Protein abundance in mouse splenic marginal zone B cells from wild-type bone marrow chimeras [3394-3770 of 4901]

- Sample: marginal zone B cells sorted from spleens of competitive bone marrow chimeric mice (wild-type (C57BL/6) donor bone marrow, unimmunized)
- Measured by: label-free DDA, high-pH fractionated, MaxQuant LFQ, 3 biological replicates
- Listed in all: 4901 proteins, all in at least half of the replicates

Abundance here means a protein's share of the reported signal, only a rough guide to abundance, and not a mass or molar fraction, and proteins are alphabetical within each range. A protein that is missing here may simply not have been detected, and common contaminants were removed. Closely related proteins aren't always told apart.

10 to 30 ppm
- Aacs [Q9D2R0]
- Aamdc [Q8R0P4]
- Abcg3 [Q99P81]
- Abhd10 [Q6PE15]
- Abhd11 [Q8K4F5]
- Abraxas1 [Q8BPZ8]
- Acd [Q5EE38]
- Acot7 [Q91V12]
- Actr5 [Q80US4]
- Aim2 [Q91VJ1]
- Akt2 [Q60823]
- Ampd2 [Q9DBT5]
- Ampd3 [O08739]
- Anapc2 [Q8BZQ7]
- Ankmy2 [Q3TPE9]
- Ankrd10 [Q99LW0]
- Ap3m1 [Q9JKC8]
- Ap3s2 [Q8BSZ2]
- Arb2a [Q3TNH5]
- Arfrp1 [Q8BXL7]
- Arhgap26 [Q6ZQ82]
- Arid3a [Q62431]
- Arid4a [F8VPQ2]
- Arrb2 [Q91YI4]
- Asap1 [Q9QWY8]
- Atg7 [Q9D906]
- Atp8a1 [P70704]
- Atpaf2 [Q91YY4]
- Bckdha [P50136]
- Bckdhb [Q6P3A8]
- Bcl7a [Q9CXE2]
- Bdh1 [Q80XN0]
- Bloc1s4 [Q8VED2]
- Borcs5 [Q9D920]
- Borcs6 [Q9D6W8]
- Brap [Q99MP8]
- Brd7 [O88665]
- Brd8 [Q8R3B7]
- Cblb [Q3TTA7]
- Ccdc43 [Q9CR29]
- Ccdc6 [D3YZP9]
- Ccnh [Q61458]
- Ccnl2 [Q9JJA7]
- Ccnt1 [Q9QWV9]
- Cd2 [P08920]
- Cep250 [Q60952]
- Cep57 [Q8CEE0]
- Cetn3 [O35648]
- Chd1l [Q9CXF7]
- Chd3 [B1AR17]
- Chkb [O55229]
- Chmp5 [Q9D7S9]
- Chrac1 [Q9JKP8]
- Cic [Q924A2]
- Clip1 [Q922J3]
- Clpx [Q9JHS4]
- Cluh [Q5SW19]
- Cmss1 [Q9CZT6]
- Cnot10 [Q8BH15]
- Cnot11 [Q9CWN7]
- Cnot8 [Q9D8X5]
- Coa3 [Q9D2R6]
- Commd10 [Q8JZY2]
- Commd4 [Q9CQ02]
- Comtd1 [Q8BIG7]
- Cox20 [Q9D7J4]
- Creld2 [Q9CYA0]
- Crtc3 [Q91X84]
- Ctc1 [Q5SUQ9]
- Ctdspl2 [Q8BG15]
- Ctu2 [Q3U308]
- Cwc25 [Q9DBF7]
- Cwf19l2 [Q8BG79]
- Dars2 [Q8BIP0]
- Dctn5 [Q9QZB9]
- Ddx10 [Q80Y44]
- Ddx49 [Q4FZF3]
- Dennd1c [Q8CFK6]
- Dennd2d [Q91VV4]
- Dhdh [Q9DBB8]
- Dhrs7b [Q99J47]
- Dhx30 [Q99PU8]
- Dhx34 [Q9DBV3]
- Dhx36 [Q8VHK9]
- Dis3l [Q8C0S1]
- Dnaaf10 [Q8BGF3]
- Dnttip1 [Q99LB0]
- Dsp [E9Q557]
- Dtx3l [Q3UIR3]
- E2f4 [Q8R0K9]
- Eef1akmt2 [Q9D853]
- Ehmt1 [Q5DW34]
- Eif2b3 [B1AUN2]
- Eif4enif1 [Q9EST3]
- Elp3 [Q9CZX0]
- Emc10 [Q3TAS6]
- Emc3 [Q99KI3]
- Eml3 [Q8VC03]
- Ep300 [B2RWS6]
- Ercc3 [P49135]
- Ergic3 [Q9CQE7]
- Etnk1 [Q9D4V0]
- Exoc5 [Q3TPX4]
- Exoc6 [Q8R313]
- Exoc8 [Q6PGF7]
- Eya3 [P97480]
- Fam3c [Q91VU0]
- Fam98c [E9PYD1]
- Far1 [Q922J9]
- Fbxo7 [Q3U7U3]
- Fchsd2 [Q3USJ8]
- Fdps [Q920E5]
- Fdx2 [Q9CPW2]
- Ferry3 [Q91YN0]
- Fhod1 [Q6P9Q4]
- Fmr1 [P35922]
- Fnta [Q61239]
- Foxo1 [Q9R1E0]
- Fra10ac1 [Q8BP78]
- Frmd8 [Q3UFK8]
- Gcdh [Q60759]
- Ghitm [Q91VC9]
- Gk [Q64516]
- Glb1 [P23780]
- Glul [P15105]
- Golga3 [P55937]
- Golga5 [Q9QYE6]
- Golph3 [Q9CRA5]
- Gtf2e1 [Q9D0D5]
- Gtf2h3 [Q8VD76]
- Hdac3 [O88895]
- Hectd1 [Q69ZR2]
- Hgh1 [Q8C3I8]
- Hltf [Q6PCN7]
- Hook3 [Q8BUK6]
- Hspa1l [P16627]
- Icam1 [P13597]
- Ifit3 [Q64345]
- Igf2 [P09535]
- Impa2 [Q91UZ5]
- Inpp1 [P49442]
- Iqsec1 [Q8R0S2]
- Irak2 [Q8CFA1]
- Irf2bp1 [Q8R3Y8]
- Isca2 [Q9DCB8]
- Jade2 [Q6ZQF7]
- Jup [Q02257]
- Khnyn [Q80U38]
- Kin [Q8K339]
- Kpna6 [O35345]
- Ktn1 [Q61595]
- Lcmt1 [A2RTH5]
- Lemd2 [Q6DVA0]
- Lgmn [O89017]
- Limd1 [Q9QXD8]
- Lpcat3 [Q91V01]
- Lrrc25 [Q8K1T1]
- Lxn [P70202]
- Maip1 [Q8BHE8]
- Man2c1 [Q91W89]
- Mapk9 [Q9WTU6]
- Mcur1 [Q9CXD6]
- Med1 [Q925J9]
- Med16 [Q6PGF3]
- Med20 [Q9R0X0]
- Mfn2 [Q80U63]
- Mon2 [Q80TL7]
- Morc2a [Q69ZX6]
- Mov10 [P23249]
- Mre11 [Q61216]
- Mrpl13 [Q9D1P0]
- Mrpl14 [Q9D1I6]
- Mrpl24 [Q9CQ06]
- Mrpl30 [Q9D7N6]
- Mrps15 [Q9DC71]
- Mrps16 [Q9CPX7]
- Mrps5 [Q99N87]
- Mrps6 [P58064]
- Mt-Cyb [P00158]
- Mtatp8 [P03930]
- Mtm1 [Q9Z2C5]
- Mtr [A6H5Y3]
- Mtres1 [Q9CQF4]
- Mtss1 [Q8R1S4]
- Myo9b [Q9QY06]
- Naa25 [Q8BWZ3]
- Naa30 [Q8CES0]
- Naga [Q9QWR8]
- Nagk [Q9QZ08]
- Ncor2 [Q9WU42]
- Ndufaf2 [Q59J78]
- Ndufaf4 [Q9D1H6]
- Ndufaf7 [Q9CWG8]
- Nedd4l [Q8CFI0]
- Neil1 [Q8K4Q6]
- Nfrkb [Q6PIJ4]
- Nhlrc2 [Q8BZW8]
- Nln [Q91YP2]
- Nol12 [Q8BG17]
- Nop53 [Q8BK35]
- Nsd3 [Q6P2L6]
- Nsdhl [Q9R1J0]
- Nsmce4a [G3XA30]
- Nubpl [Q9CWD8]
- Nudcd3 [Q8R1N4]
- Ogg1 [O08760]
- Ormdl2 [Q9CQZ0]
- Os9 [Q8K2C7]
- Pacsin1 [Q61644]
- Pcnt [P48725]
- Pdpk1 [Q9Z2A0]
- Pecam1 [Q08481]
- Pex14 [Q9R0A0]
- Pfdn1 [Q9CWM4]
- Phrf1 [A6H619]
- Phykpl [Q8R1K4]
- Pi4k2a [Q2TBE6]
- Picalm [Q7M6Y3]
- Pin1 [Q9QUR7]
- Pogz [Q8BZH4]
- Polr1a [O35134]
- Polr1b [P70700]
- Polr1e [Q8K202]
- Polr2j [O08740]
- Polr3c [Q9D483]
- Pop5 [Q9DB28]
- Ppp1r12c [Q3UMT1]
- Ppp1r9b [Q6R891]
- Prkaca [P05132]
- Prpf18 [Q8BM39]
- Prpf39 [Q8K2Z2]
- Ptcd3 [Q14C51]
- Ptpn23 [Q6PB44]
- Pus7l [Q8CE46]
- Q8C5K5, Uncharacterized protein CXorf38 homolog
- Q8R3Y5, Uncharacterized protein C19orf47 homolog
- Rab19 [P35294]
- Rab24 [P35290]
- Rabgef1 [Q9JM13]
- Rabggta [Q9JHK4]
- Rabggtb [P53612]
- Rabif [Q91X96]
- Ralgapa1 [Q6GYP7]
- Ranbp10 [Q6VN19]
- Rapgef1 [Q91ZZ2]
- Rasal3 [Q8C2K5]
- Rbm7 [Q9CQT2]
- Rcn1 [Q05186]
- Rcn2 [Q8BP92]
- Recql5 [Q8VID5]
- Retreg3 [Q9CQV4]
- Rhot2 [Q8JZN7]
- Rimoc1 [Q8BR90]
- Riok1 [Q922Q2]
- Ripk2 [P58801]
- Rmdn1 [Q9DCV4]
- Rnf220 [Q6PDX6]
- Rock2 [P70336]
- rp9 [P97762]
- Rpap1 [Q80TE0]
- Rpap3 [Q9D706]
- Rpusd2 [Q149F1]
- Rrm1 [P07742]
- Rtn4ip1 [Q924D0]
- Rufy3 [Q9D394]
- Rusf1 [Q91W34]
- Saal1 [Q9D2C2]
- Sbno1 [Q689Z5]
- Scyl1 [Q9EQC5]
- Sec16a [E9QAT4]
- Selenbp1/Selenbp2 [P17563]
- Senp1 [P59110]
- Sephs2 [P97364]
- Setd7 [Q8VHL1]
- Setx [A2AKX3]
- Sfr1 [Q8BP27]
- Sfxn2 [Q925N2]
- Sike1 [Q9CPR7]
- Skic2 [Q6NZR5]
- Slc25a17 [O70579]
- Slc25a19 [Q9DAM5]
- Slc2a1 [P17809]
- Slfn5 [Q8CBA2]
- Slk [O54988]
- Slx9 [P58468]
- Smarcal1 [Q8BJL0]
- Smc2 [Q8CG48]
- Smc4 [Q8CG47]
- Smug1 [Q6P5C5]
- Snapin [Q9Z266]
- Snrnp27 [Q8K194]
- Snx4 [Q91YJ2]
- Spg7 [Q3ULF4]
- Spi1 [P17433]
- Sptlc1 [O35704]
- Srpk3 [Q9Z0G2]
- Ssh1 [Q76I79]
- Stam2 [O88811]
- Stard10 [Q9JMD3]
- Stim2 [P83093]
- Stn1 [Q8K2X3]
- Stub1 [Q9WUD1]
- Stx5 [Q8K1E0]
- Stx6 [Q9JKK1]
- Surf2 [P09926]
- Syne2 [Q6ZWQ0]
- Synrg [Q5SV85]
- Tada1 [Q99LM9]
- Taf5 [Q8C092]
- Tank [P70347]
- Tasor [Q69ZR9]
- Tatdn1 [Q6P8M1]
- Tax1bp1 [Q3UKC1]
- Tdp1 [Q8BJ37]
- Tent4b [Q68ED3]
- Tfdp1 [Q08639]
- Tle4/Tle1 [Q62441]
- Tm9sf4 [Q8BH24]
- Tmem160 [Q9D938]
- Tmem165 [P52875]
- Tmem201 [A2A8U2]
- Tnpo2 [Q99LG2]
- Topbp1 [Q6ZQF0]
- Tor1a [Q9ER39]
- Tor1b [Q9ER41]
- Tox4 [Q8BU11]
- Traf1 [P39428]
- Traf2 [P39429]
- Trappc2l [Q9JME7]
- Trappc4 [Q9ES56]
- Trappc5 [Q9CQA1]
- Trim24 [Q64127]
- Trim26 [Q99PN3]
- Trpv2 [Q9WTR1]
- Tsr2 [Q8C8T8]
- Ttc33 [Q9D6K7]
- Ttc4 [Q8R3H9]
- Ttc7a [Q8BGB2]
- Txlna [Q6PAM1]
- Ube4a [E9Q735]
- Ube4b [Q9ES00]
- Ubl4a [P21126]
- Ubr5 [Q80TP3]
- Ubxn4 [Q8VCH8]
- Ubxn6 [Q99PL6]
- Uimc1 [Q5U5Q9]
- Upf3b [Q3ULL6]
- Urb2 [E9Q7L1]
- Usf2 [Q64705]
- Usp10 [P52479]
- Usp8 [Q80U87]
- Utp25 [Q8BTT6]
- Utrn [E9Q6R7]
- Vipas39 [Q8BGQ1]
- Vps26c [O35075]
- Vps45 [P97390]
- Vps50 [Q8CI71]
- Vps51 [Q3UVL4]
- Vrk2 [Q8BN21]
- Wars2 [Q9CYK1]
- Washc3 [Q9CR27]
- Wdr11 [Q8K1X1]
- Wdr59 [Q8C0M0]
- Wdr81 [Q5ND34]
- Whr1 [Q9JHN8]
- Wipi2 [Q80W47]
- Xaf1 [Q5NBU8]
- Xpnpep3 [B7ZMP1]
- Xpo6 [Q924Z6]
- Yars2 [Q8BYL4]
- Yif1b [Q9CX30]
- Yju2 [Q9D6J3]
- Ythdf3 [Q8BYK6]
- Znf346 [Q9R0B7]
- Znf511 [Q6P0X2]
- Znf740 [Q6NZQ6]
- Znf830 [Q8R1N0]